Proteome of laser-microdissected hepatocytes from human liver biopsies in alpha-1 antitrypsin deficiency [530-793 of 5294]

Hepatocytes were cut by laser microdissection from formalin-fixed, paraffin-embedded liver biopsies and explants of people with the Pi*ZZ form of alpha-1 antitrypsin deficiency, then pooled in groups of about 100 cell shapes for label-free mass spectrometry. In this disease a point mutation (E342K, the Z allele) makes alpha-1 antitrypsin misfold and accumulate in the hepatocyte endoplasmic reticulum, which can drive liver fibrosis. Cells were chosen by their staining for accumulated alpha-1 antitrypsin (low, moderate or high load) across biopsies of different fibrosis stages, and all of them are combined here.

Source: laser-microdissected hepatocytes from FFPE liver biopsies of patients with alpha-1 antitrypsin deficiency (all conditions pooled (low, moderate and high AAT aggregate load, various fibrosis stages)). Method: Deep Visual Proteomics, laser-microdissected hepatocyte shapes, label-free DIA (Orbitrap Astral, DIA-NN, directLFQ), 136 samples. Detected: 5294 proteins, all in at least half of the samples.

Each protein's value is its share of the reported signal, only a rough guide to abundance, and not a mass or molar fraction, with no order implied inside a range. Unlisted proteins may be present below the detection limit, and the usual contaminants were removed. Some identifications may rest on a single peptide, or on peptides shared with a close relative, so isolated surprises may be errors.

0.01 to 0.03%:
Symbol	Protein id	Description
A1BG	P04217	Alpha-1B-glycoprotein
A1CF	Q9NQ94	APOBEC1 complementation factor
A2ML1	A8K2U0	Alpha-2-macroglobulin-like protein 1
AARS1	P49588	Alanine--tRNA ligase, cytoplasmic
AASS	Q9UDR5	Alpha-aminoadipic semialdehyde synthase, mitochondrial
ACAD9	Q9H845	Complex I assembly factor ACAD9, mitochondrial
ACOT13	Q9NPJ3	Acyl-coenzyme A thioesterase 13
ACSF2	Q96CM8	Medium-chain acyl-CoA ligase ACSF2, mitochondrial
ACSL5	Q9ULC5	Long-chain-fatty-acid--CoA ligase 5
ACSM5	Q6NUN0	Acyl-coenzyme A synthetase ACSM5, mitochondrial
ACTN1	P12814	Alpha-actinin-1
ADK	P55263	Adenosine kinase
AFG3L2	Q9Y4W6	Mitochondrial inner membrane m-AAA protease component AFG3L2
AGMAT	Q9BSE5	Guanidino acid hydrolase, mitochondrial
AGT	P01019	Angiotensinogen
AGXT2	Q9BYV1	Alanine--glyoxylate aminotransferase 2, mitochondrial
AKR1C4	P17516	Aldo-keto reductase family 1 member C4
AKR7L	Q8NHP1	Aflatoxin B1 aldehyde reductase member 4
ALDOA	P04075	Fructose-bisphosphate aldolase A
AMACR	Q9UHK6	Alpha-methylacyl-CoA racemase
AMDHD1	Q96NU7	Probable imidazolonepropionase
ANPEP	P15144	Aminopeptidase N
ANXA1	P04083	Annexin A1
AP2A1	O95782	AP-2 complex subunit alpha-1
AP2B1	P63010	AP-2 complex subunit beta
APEH	P13798	Acylamino-acid-releasing enzyme
APOE	P02649	Apolipoprotein E
ARCN1	P48444	Coatomer subunit delta
ARPC3	O15145	Actin-related protein 2/3 complex subunit 3
ASAH1	Q13510	Acid ceramidase
ATIC	P31939	Bifunctional purine biosynthesis protein ATIC
ATP1B1	P05026	Sodium/potassium-transporting ATPase subunit beta-1
ATP2A2	P16615	Sarcoplasmic/endoplasmic reticulum calcium ATPase 2
ATP5F1D	P30049	ATP synthase F(1) complex subunit delta, mitochondrial
ATP5ME	P56385	ATP synthase F(0) complex subunit e, mitochondrial
ATP5MG	O75964	ATP synthase F(0) complex subunit g, mitochondrial
BCKDHA	P12694	2-oxoisovalerate dehydrogenase subunit alpha, mitochondrial
BHMT2	Q9H2M3	S-methylmethionine--homocysteine S-methyltransferase BHMT2
BLMH	Q13867	Bleomycin hydrolase
CAPNS1	P04632	Calpain small subunit 1
CAPZA1	P52907	F-actin-capping protein subunit alpha-1
CBR3	O75828	Carbonyl reductase [NADPH] 3
CBS	P35520	Cystathionine beta-synthase
CCT5	P48643	T-complex protein 1 subunit epsilon
CCT6A	P40227	T-complex protein 1 subunit zeta
CCT7	Q99832	T-complex protein 1 subunit eta
CCT8	P50990	T-complex protein 1 subunit theta
CD1D	P15813	Antigen-presenting glycoprotein CD1d
CHCHD3	Q9NX63	MICOS complex subunit MIC19
CLYBL	Q8N0X4	Citramalyl-CoA lyase, mitochondrial
COASY	Q13057	Bifunctional coenzyme A synthase
COPB1	P53618	Coatomer subunit beta
COPG1	Q9Y678	Coatomer subunit gamma-1
COX7A2	P14406	Cytochrome c oxidase subunit 7A2, mitochondrial
CPT1A	P50416	Carnitine O-palmitoyltransferase 1, liver isoform
CRYZL1	O95825	Quinone oxidoreductase-like protein 1
CTNND1	O60716	Catenin delta-1
CTSZ	Q9UBR2	Cathepsin Z
CYB5B	O43169	Cytochrome b5 type B
CYC1	P08574	Cytochrome c1, heme protein, mitochondrial
CYP2C8	P10632	Cytochrome P450 2C8
CYP8B1	Q9UNU6	7-alpha-hydroxycholest-4-en-3-one 12-alpha-hydroxylase
DARS1	P14868	Aspartate--tRNA ligase, cytoplasmic
DBT	P11182	Lipoamide acyltransferase component of branched-chain alpha-keto acid dehydrogenase complex, mitochondrial
DDB1	Q16531	DNA damage-binding protein 1
DHCR7	Q9UBM7	7-dehydrocholesterol reductase
DHRS1	Q96LJ7	Dehydrogenase/reductase SDR family member 1
DIABLO	Q9NR28	Diablo IAP-binding mitochondrial protein
DLD	P09622	Dihydrolipoyl dehydrogenase, mitochondrial
EBP	Q15125	3-beta-hydroxysteroid-Delta(8),Delta(7)-isomerase
ECHDC3	Q96DC8	Enoyl-CoA hydratase domain-containing protein 3, mitochondrial
EEF1B2	P24534	Elongation factor 1-beta
EIF3C	Q99613	Eukaryotic translation initiation factor 3 subunit C
EIF4A1	P60842	Eukaryotic initiation factor 4A-I
EIF4G1	Q04637	Eukaryotic translation initiation factor 4 gamma 1
EIF4H	Q15056	Eukaryotic translation initiation factor 4H
EMILIN1	Q9Y6C2	EMILIN-1
EML2	O95834	Echinoderm microtubule-associated protein-like 2
ENO3	P13929	Beta-enolase
ERAP1	Q9NZ08	Endoplasmic reticulum aminopeptidase 1
ERAP2	Q6P179	Endoplasmic reticulum aminopeptidase 2
ERLIN2	O94905	Erlin-2
ERO1A	Q96HE7	ERO1-like protein alpha
ESD	P10768	S-formylglutathione hydrolase
ESYT1	Q9BSJ8	Extended synaptotagmin-1
EZR	P15311	Ezrin
FBP2	O00757	Fructose-1,6-bisphosphatase isozyme 2
FBXO2	Q9UK22	F-box only protein 2
FDPS	P14324	Farnesyl pyrophosphate synthase
FDXR	P22570	NADPH:adrenodoxin oxidoreductase, mitochondrial
FGB	P02675	Fibrinogen beta chain
FKBP2	P26885	Peptidyl-prolyl cis-trans isomerase FKBP2
GAA	P10253	Lysosomal alpha-glucosidase
GALK1	P51570	Galactokinase
GALM	Q96C23	Galactose mutarotase
GCDH	Q92947	Glutaryl-CoA dehydrogenase, mitochondrial
GDA	Q9Y2T3	Guanine deaminase
GFM1	Q96RP9	Elongation factor G, mitochondrial
GFPT1	Q06210	Glutamine--fructose-6-phosphate aminotransferase [isomerizing] 1
GHDC	Q8N2G8	GH3 domain-containing protein
GLOD4	Q9HC38	Glyoxalase domain-containing protein 4
GMPPA	Q96IJ6	Mannose-1-phosphate guanylyltransferase regulatory subunit alpha
GNAS	P63092	Guanine nucleotide-binding protein G(s) subunit alpha isoforms short
GSR	P00390	Glutathione reductase, mitochondrial
GSS	P48637	Glutathione synthetase
GSTT1	P30711	Glutathione S-transferase theta-1
GUSB	P08236	Beta-glucuronidase
HACD3	Q9P035	Very-long-chain (3R)-3-hydroxyacyl-CoA dehydratase 3
HACL1	Q9UJ83	2-hydroxyacyl-CoA lyase 1
HBD	P02042	Hemoglobin subunit delta
HIBADH	P31937	3-hydroxyisobutyrate dehydrogenase, mitochondrial
HKDC1	Q2TB90	Hexokinase HKDC1
HLA-A	P04439	HLA class I histocompatibility antigen, A alpha chain
HNMT	P50135	Histamine N-methyltransferase
HNRNPA3	P51991	Heterogeneous nuclear ribonucleoprotein A3
HP1BP3	Q5SSJ5	Heterochromatin protein 1-binding protein 3
HPGD	P15428	15-hydroxyprostaglandin dehydrogenase [NAD(+)]
HSD17B8	Q92506	(3R)-3-hydroxyacyl-CoA dehydrogenase
IARS1	P41252	Isoleucine--tRNA ligase, cytoplasmic
IGHM	P01871	Immunoglobulin heavy constant mu
IMMT	Q16891	MICOS complex subunit MIC60
ISOC2	Q96AB3	Isochorismatase domain-containing protein 2
KATNAL2	Q8IYT4	Katanin p60 ATPase-containing subunit A-like 2
KHSRP	Q92945	Far upstream element-binding protein 2
KMO	O15229	Kynurenine 3-monooxygenase
LASP1	Q14847	LIM and SH3 domain protein 1
LGALS4	P56470	Galectin-4
LMNB1	P20700	Lamin-B1
LPCAT3	Q6P1A2	Lysophospholipid acyltransferase 5
LRRC47	Q8N1G4	Leucine-rich repeat-containing protein 47
LUM	P51884	Lumican
MAIP1	Q8WWC4	m-AAA protease-interacting protein 1, mitochondrial
MAT2B	Q9NZL9	Methionine adenosyltransferase 2 subunit beta
MCCC1	Q96RQ3	Methylcrotonoyl-CoA carboxylase subunit alpha, mitochondrial
MCEE	Q96PE7	Methylmalonyl-CoA epimerase, mitochondrial
MIA2	Q96PC5	Melanoma inhibitory activity protein 2
MLYCD	O95822	Malonyl-CoA decarboxylase, mitochondrial
MMAB	Q96EY8	Corrinoid adenosyltransferase MMAB
MYH10	P35580	Myosin-10
MYL12B/MYL12A	O14950	Myosin regulatory light chain 12B
MYO18A	Q92614	Unconventional myosin-XVIIIa
NAMPT	P43490	Nicotinamide phosphoribosyltransferase
NAT10	Q9H0A0	RNA cytidine acetyltransferase
NCCRP1	Q6ZVX7	F-box only protein 50
NDRG2	Q9UN36	Protein NDRG2
NDUFA13	Q9P0J0	NADH dehydrogenase [ubiquinone] 1 alpha subcomplex subunit 13
NDUFS2	O75306	NADH dehydrogenase [ubiquinone] iron-sulfur protein 2, mitochondrial
NHERF1	O14745	Na(+)/H(+) exchange regulatory cofactor NHE-RF1
NIPSNAP3A	Q9UFN0	Protein NipSnap homolog 3A
NME1	P15531	Nucleoside diphosphate kinase A
NPEPPS	P55786	Puromycin-sensitive aminopeptidase
NPM1	P06748	Nucleophosmin
NSDHL	Q15738	Sterol-4-alpha-carboxylate 3-dehydrogenase, decarboxylating
NSFL1C	Q9UNZ2	NSFL1 cofactor p47
NSUN7	Q8NE18	Putative methyltransferase NSUN7
NUCB1	Q02818	Nucleobindin-1
OPLAH	O14841	5-oxoprolinase
ORM2	P19652	Alpha-1-acid glycoprotein 2
PARK7	Q99497	Parkinson disease protein 7
PCBP1	Q15365	Poly(rC)-binding protein 1
PCK1	P35558	Phosphoenolpyruvate carboxykinase, cytosolic [GTP]
PCYOX1	Q9UHG3	Prenylcysteine oxidase 1
PCYT2	Q99447	Ethanolamine-phosphate cytidylyltransferase
PDCD6IP	Q8WUM4	Programmed cell death 6-interacting protein
PECR	Q9BY49	Peroxisomal trans-2-enoyl-CoA reductase
PFKL	P17858	ATP-dependent 6-phosphofructokinase, liver type
PGLS	O95336	6-phosphogluconolactonase
PNN	Q9H307	Pinin
PNP	P00491	Purine nucleoside phosphorylase
PNPLA6	Q8IY17	Patatin-like phospholipase domain-containing protein 6
PNPO	Q9NVS9	Pyridoxine-5'-phosphate oxidase
POLDIP2	Q9Y2S7	Polymerase delta-interacting protein 2
PPA2	Q9H2U2	Inorganic pyrophosphatase 2, mitochondrial
PPL	O60437	Periplakin
PRDX2	P32119	Peroxiredoxin-2
PRKAA1	Q13131	5'-AMP-activated protein kinase catalytic subunit alpha-1
PSMA1	P25786	Proteasome subunit alpha type-1
PSMA6	P60900	Proteasome subunit alpha type-6
PSMB3	P49720	Proteasome subunit beta type-3
PSMB5	P28074	Proteasome subunit beta type-5
PSMB6	P28072	Proteasome subunit beta type-6
PSMC2	P35998	26S proteasome regulatory subunit 7
PSMC5	P62195	26S proteasome regulatory subunit 8
PSMD1	Q99460	26S proteasome non-ATPase regulatory subunit 1
PSMD11	O00231	26S proteasome non-ATPase regulatory subunit 11
PSMD2	Q13200	26S proteasome non-ATPase regulatory subunit 2
PSMD3	O43242	26S proteasome non-ATPase regulatory subunit 3
PTGR1	Q14914	Prostaglandin reductase 1
PTMS	P20962	Parathymosin
QARS1	P47897	Glutamine--tRNA ligase
QPRT	Q15274	Nicotinate-nucleotide pyrophosphorylase [carboxylating]
RAB2A	P61019	Ras-related protein Rab-2A
RAP1B	P61224	Ras-related protein Rap-1b
RBP4	P02753	Retinol-binding protein 4
RDH11	Q8TC12	Retinol dehydrogenase 11
RDX	P35241	Radixin
REEP5	Q00765	Receptor expression-enhancing protein 5
RGN	Q15493	Regucalcin
RNF213	Q63HN8	E3 ubiquitin-protein ligase RNF213
RNH1	P13489	Ribonuclease inhibitor
RPL11	P62913	Large ribosomal subunit protein uL5
RPL15	P61313	Large ribosomal subunit protein eL15
RPL22	P35268	Large ribosomal subunit protein eL22
RPL23A	P62750	Large ribosomal subunit protein uL23
RPL29	P47914	Large ribosomal subunit protein eL29
RPL34	P49207	Large ribosomal subunit protein eL34
RPL35	P42766	Large ribosomal subunit protein uL29
RPL39/RPL39P5	P62891	Large ribosomal subunit protein eL39
RPL7	P18124	Large ribosomal subunit protein uL30
RPS14	P62263	Small ribosomal subunit protein uS11
RPS15A	P62244	Small ribosomal subunit protein uS8
RPS18	P62269	Small ribosomal subunit protein uS13
RPS2	P15880	Small ribosomal subunit protein uS5
RPS7	P62081	Small ribosomal subunit protein eS7
S100A9	P06702	Protein S100-A9
SAR1A	Q9NR31	Small COPII coat GTPase SAR1A
SCARB2	Q14108	Lysosome membrane protein 2
SEC23A	Q15436	Protein transport protein Sec23A
SERPINA3	P01011	Alpha-1-antichymotrypsin
SERPINB1	P30740	Leukocyte elastase inhibitor
SF3B2	Q13435	Splicing factor 3B subunit 2
SF3B3	Q15393	Splicing factor 3B subunit 3
SHROOM4	Q9ULL8	Protein Shroom4
SIN3A	Q96ST3	Paired amphipathic helix protein Sin3a
SLC25A1	P53007	Tricarboxylate transport protein, mitochondrial
SLC25A10	Q9UBX3	Mitochondrial dicarboxylate carrier
SLC25A11	Q02978	Mitochondrial 2-oxoglutarate/malate carrier protein
SPR	P35270	Sepiapterin reductase
SPTBN2	O15020	Spectrin beta chain, non-erythrocytic 2
SRSF3	P84103	Serine/arginine-rich splicing factor 3
SSBP1	Q04837	Single-stranded DNA-binding protein, mitochondrial
SSR1	P43307	Translocon-associated protein subunit alpha
STIP1	P31948	Stress-induced-phosphoprotein 1
STT3A	P46977	Dolichyl-diphosphooligosaccharide--protein glycosyltransferase subunit STT3A
SUB1	P53999	Activated RNA polymerase II transcriptional coactivator p15
SUMF2	Q8NBJ7	Inactive C-alpha-formylglycine-generating enzyme 2
TAGLN2	P37802	Transgelin-2
TARS1	P26639	Threonine--tRNA ligase 1, cytoplasmic
TCP1	P17987	T-complex protein 1 subunit alpha
TEX44	Q53QW1	Testis-expressed protein 44
TFRC	P02786	Transferrin receptor protein 1
TIMM8A	O60220	Mitochondrial import inner membrane translocase subunit Tim8 A
TMED10	P49755	Transmembrane emp24 domain-containing protein 10
TMEM109	Q9BVC6	Voltage-gated monoatomic cation channel TMEM109
TMEM33	P57088	Transmembrane protein 33
TNKS1BP1	Q9C0C2	182 kDa tankyrase-1-binding protein
TNXB	P22105	Tenascin-X
TPM3	P06753	Tropomyosin alpha-3 chain
TPP2	P29144	Tripeptidyl-peptidase 2
TRIM11	Q96F44	E3 ubiquitin-protein ligase TRIM11
TTC38	Q5R3I4	Tetratricopeptide repeat protein 38
TUBB2A	Q13885	Tubulin beta-2A chain
TYMP	P19971	Thymidine phosphorylase
UGT1A1	P22309	UDP-glucuronosyltransferase 1A1
UROC1	Q96N76	Urocanate hydratase
USO1	O60763	General vesicular transport factor p115
USP5	P45974	Ubiquitin carboxyl-terminal hydrolase 5
VARS1	P26640	Valine--tRNA ligase
VDAC2	P45880	Non-selective voltage-gated ion channel VDAC2
VTN	P04004	Vitronectin
XRCC5	P13010	X-ray repair cross-complementing protein 5
YBX1	P67809	Y-box-binding protein 1
YWHAB	P31946	14-3-3 protein beta/alpha
YWHAG	P61981	14-3-3 protein gamma